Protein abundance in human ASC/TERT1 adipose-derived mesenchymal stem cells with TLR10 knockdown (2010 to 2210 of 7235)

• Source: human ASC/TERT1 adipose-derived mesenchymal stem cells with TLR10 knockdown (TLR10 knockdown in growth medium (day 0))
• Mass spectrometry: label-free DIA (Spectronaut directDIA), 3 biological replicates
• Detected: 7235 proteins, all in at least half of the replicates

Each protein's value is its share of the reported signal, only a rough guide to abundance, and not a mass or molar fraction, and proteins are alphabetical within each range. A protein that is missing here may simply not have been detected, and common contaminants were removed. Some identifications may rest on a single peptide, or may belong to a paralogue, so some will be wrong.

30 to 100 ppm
• AARS2, Alanine--tRNA ligase, mitochondrial
• ABCD3, ATP-binding cassette sub-family D member 3
• ACTA1, Actin, alpha skeletal muscle
• AGK, Acylglycerol kinase, mitochondrial
• AKAP10, A-kinase anchor protein 10, mitochondrial
• AKAP13, A-kinase anchor protein 13
• ANKHD1, Ankyrin repeat and KH domain-containing protein 1
• AP3S1, AP-3 complex subunit sigma-1
• ARFGEF1, Brefeldin A-inhibited guanine nucleotide-exchange protein 1
• ARGLU1, Arginine and glutamate-rich protein 1
• ARL1, ADP-ribosylation factor-like protein 1
• ARL6IP4, ADP-ribosylation factor-like protein 6-interacting protein 4
• ASS1, Argininosuccinate synthase
• ATP2B4, Plasma membrane calcium-transporting ATPase 4
• ATP2C1, Calcium-transporting ATPase type 2C member 1
• BABAM2, BRISC and BRCA1-A complex member 2
• BCLAF1, Bcl-2-associated transcription factor 1
• BID, BH3-interacting domain death agonist
• BMS1, Ribosome biogenesis protein BMS1 homolog
• BNIP1, Vesicle transport protein SEC20
• BRD4, Bromodomain-containing protein 4
• CBR3, Carbonyl reductase [NADPH] 3
• CD109, CD109 antigen
• CHTOP, Chromatin target of PRMT1 protein
• CISD1, CDGSH iron-sulfur domain-containing protein 1
• CLCN7, H(+)/Cl(-) exchange transporter 7
• CLIP2, CAP-Gly domain-containing linker protein 2
• CMBL, Carboxymethylenebutenolidase homolog
• COPG2, Coatomer subunit gamma-2
• COPS6, COP9 signalosome complex subunit 6
• COQ6, Ubiquinone biosynthesis monooxygenase COQ6, mitochondrial
• CRK, Adapter molecule crk
• CSTF1, Cleavage stimulation factor subunit 1
• CTPS2, CTP synthase 2
• CUL4B, Cullin-4B
• CYRIB, CYFIP-related Rac1 interactor B
• DARS2, Aspartate--tRNA ligase, mitochondrial
• DCTN4, Dynactin subunit 4
• DDR2, Discoidin domain-containing receptor 2
• DDRGK1, DDRGK domain-containing protein 1
• DDX47, Probable ATP-dependent RNA helicase DDX47
• DENR, Density-regulated protein
• DERL1, Derlin-1
• DHPS, Deoxyhypusine synthase
• DNAJB11, DnaJ homolog subfamily B member 11
• DNAJC13, DnaJ homolog subfamily C member 13
• DPP9, Dipeptidyl peptidase 9
• DR1, Protein Dr1
• DUT, Deoxyuridine 5'-triphosphate nucleotidohydrolase, mitochondrial
• DYNLT1, Dynein light chain Tctex-type 1
• EBP, 3-beta-hydroxysteroid-Delta(8),Delta(7)-isomerase
• EI24, Etoposide-induced protein 2.4 homolog
• EIF2A, Eukaryotic translation initiation factor 2A
• EML3, Echinoderm microtubule-associated protein-like 3
• ENOPH1, Enolase-phosphatase E1
• EPS15, Epidermal growth factor receptor substrate 15
• EPS8, Epidermal growth factor receptor kinase substrate 8
• ESYT2, Extended synaptotagmin-2
• EXOC1, Exocyst complex component 1
• EXOSC8, Exosome complex component RRP43
• EXOSC9, Exosome complex component RRP45
• FADS1, Acyl-CoA (8-3)-desaturase
• FAHD1, Oxaloacetate tautomerase FAHD1, mitochondrial
• FDXR, NADPH:adrenodoxin oxidoreductase, mitochondrial
• FHL1, Four and a half LIM domains protein 1
• FKBP15, FK506-binding protein 15
• FTSJ3, pre-rRNA 2'-O-ribose RNA methyltransferase FTSJ3
• FYCO1, FYVE and coiled-coil domain-containing protein 1
• GALM, Galactose mutarotase
• GARIN5B, Golgi-associated RAB2 interactor protein 5B
• GBP2, Guanylate-binding protein 2
• GFPT2, Glutamine--fructose-6-phosphate aminotransferase [isomerizing] 2
• GLRX5, Glutaredoxin-related protein 5, mitochondrial
• GLYR1, Cytokine-like nuclear factor N-PAC
• GNAQ, Guanine nucleotide-binding protein G(q) subunit alpha
• GNL1, Guanine nucleotide-binding protein-like 1
• GTF2F1, General transcription factor IIF subunit 1
• HAUS6, HAUS augmin-like complex subunit 6
• HEBP1, Heme-binding protein 1
• HINT2, Adenosine 5'-monophosphoramidase HINT2
• HIP1, Huntingtin-interacting protein 1
• ILVBL, 2-hydroxyacyl-CoA lyase 2
• ISG15, Ubiquitin-like protein ISG15
• ITGA1, Integrin alpha-1
• IWS1, Protein IWS1 homolog
• KCTD12, BTB/POZ domain-containing protein KCTD12
• KLC4, Kinesin light chain 4
• KPNA4, Importin subunit alpha-3
• LAMC1, Laminin subunit gamma-1
• LIN7C, Protein lin-7 homolog C
• LUM, Lumican
• MAB21L2, Protein mab-21-like 2
• MAGOH, Protein mago nashi homolog
• MAGT1, Dolichyl-diphosphooligosaccharide--protein glycosyltransferase subunit MAGT1
• MAPK3, Mitogen-activated protein kinase 3
• MDP1, Magnesium-dependent phosphatase 1
• MMS19, MMS19 nucleotide excision repair protein homolog
• MOXD1, DBH-like monooxygenase protein 1
• MRI1, Methylthioribose-1-phosphate isomerase
• MRPL11, Large ribosomal subunit protein uL11m
• MRPL13, Large ribosomal subunit protein uL13m
• MRPL35, Large ribosomal subunit protein bL35m
• MRPL38, Large ribosomal subunit protein mL38
• MRPL41, Large ribosomal subunit protein mL41
• MRPL44, Large ribosomal subunit protein mL44
• MRPL47, Large ribosomal subunit protein uL29m
• MRPL53, Large ribosomal subunit protein mL53
• MRPS6, Small ribosomal subunit protein bS6m
• MTA2, Metastasis-associated protein MTA2
• MTX1, Metaxin-1
• MVK, Mevalonate kinase
• MYO1E, Unconventional myosin-Ie
• NAT14, Probable N-acetyltransferase 14
• NBAS, NBAS subunit of NRZ tethering complex
• NDUFB1, NADH dehydrogenase [ubiquinone] 1 beta subcomplex subunit 1
• NDUFB7, NADH dehydrogenase [ubiquinone] 1 beta subcomplex subunit 7
• NHLRC2, NHL repeat-containing protein 2
• NHP2, H/ACA ribonucleoprotein complex subunit 2
• NIT2, Omega-amidase NIT2
• NPEPL1, Probable aminopeptidase NPEPL1
• NQO2, Ribosyldihydronicotinamide dehydrogenase [quinone]
• NRDC, Nardilysin
• NUP153, Nuclear pore complex protein Nup153
• NUP35, Nucleoporin NUP35
• OGA, Protein O-GlcNAcase
• OLFM3, Noelin-3
• OSBPL9, Oxysterol-binding protein-related protein 9
• PAK1, Serine/threonine-protein kinase PAK 1
• PANK4, 4'-phosphopantetheine phosphatase
• PCYOX1, Prenylcysteine oxidase 1
• PDCD10, Programmed cell death protein 10
• PHC2, Polyhomeotic-like protein 2
• PIGT, GPI-anchor transamidase component PIGT
• POTEKP, Putative beta-actin-like protein 3
• PPFIBP1, Liprin-beta-1
• PPIP5K2, Inositol hexakisphosphate and diphosphoinositol-pentakisphosphate kinase 2
• PRKACB, cAMP-dependent protein kinase catalytic subunit beta
• PRKCA, Protein kinase C alpha type
• PRPS1, Ribose-phosphate pyrophosphokinase 1
• PRRC2C, Protein PRRC2C
• PSMB3, Proteasome subunit beta type-3
• PTGR2, Prostaglandin reductase 2
• PYCR3, Pyrroline-5-carboxylate reductase 3
• RAB3GAP2, Rab3 GTPase-activating protein non-catalytic subunit
• RABAC1, Prenylated Rab acceptor protein 1
• RABGAP1, Rab GTPase-activating protein 1
• RAVER1, Ribonucleoprotein PTB-binding 1
• RBM10, RNA-binding protein 10
• RDH14, Retinol dehydrogenase 14
• RFC2, Replication factor C subunit 2
• RFTN1, Raftlin
• RIMOC1, RAB7A-interacting MON1-CCZ1 complex subunit 1
• ROCK1, Rho-associated protein kinase 1
• RPA2, Replication protein A 32 kDa subunit
• RPAP3, RNA polymerase II-associated protein 3
• RPF2, Ribosome production factor 2 homolog
• RPS6KA3, Ribosomal protein S6 kinase alpha-3
• RPS6KC1, Ribosomal protein S6 kinase delta-1
• RRP8, Ribosomal RNA-processing protein 8
• SASH1, SAM and SH3 domain-containing protein 1
• SKIC2, Superkiller complex protein 2
• SLC12A4, Solute carrier family 12 member 4
• SLC39A14, Metal cation symporter ZIP14
• SLC39A7, Zinc transporter SLC39A7
• SNRPA, U1 small nuclear ribonucleoprotein A
• SNW1, SNW domain-containing protein 1
• SORBS3, Vinexin
• SRXN1, Sulfiredoxin-1
• SSH2, Protein phosphatase Slingshot homolog 2
• STAT6, Signal transducer and activator of transcription 6
• STIM1, Stromal interaction molecule 1
• STK24, Serine/threonine-protein kinase 24
• STOM, Stomatin
• SUPT4H1, Transcription elongation factor SPT4
• SYNE1, Nesprin-1
• TAOK3, Serine/threonine-protein kinase TAO3
• TBC1D15, TBC1 domain family member 15
• TBCC, Tubulin-specific chaperone C
• TGFBR2, TGF-beta receptor type-2
• THYN1, Thymocyte nuclear protein 1
• TMED1, Transmembrane emp24 domain-containing protein 1
• TMED2, Transmembrane emp24 domain-containing protein 2
• TMEM165, Putative divalent cation/proton antiporter TMEM165
• TMEM167A, Protein kish-A
• TMEM230, Transmembrane protein 230
• TMX3, Protein disulfide-isomerase TMX3
• TRIM21, E3 ubiquitin-protein ligase TRIM21
• TRIP6, Thyroid receptor-interacting protein 6
• TRMT10C, tRNA methyltransferase 10 homolog C
• TWIST1/TWIST2, Twist-related protein 1
• TXNDC9, Thioredoxin domain-containing protein 9
• UBE3A, Ubiquitin-protein ligase E3A
• UCHL5, Ubiquitin carboxyl-terminal hydrolase isozyme L5
• UFC1, Ubiquitin-fold modifier-conjugating enzyme 1
• UFD1, Ubiquitin recognition factor in ER-associated degradation protein 1
• WASH2P, WAS protein family homolog 2
• WASHC5, WASH complex subunit 5
• WDR36, WD repeat-containing protein 36
• WDR75, WD repeat-containing protein 75
• WTAP, Pre-mRNA-splicing regulator WTAP
• ZNF622, Cytoplasmic 60S subunit biogenesis factor ZNF622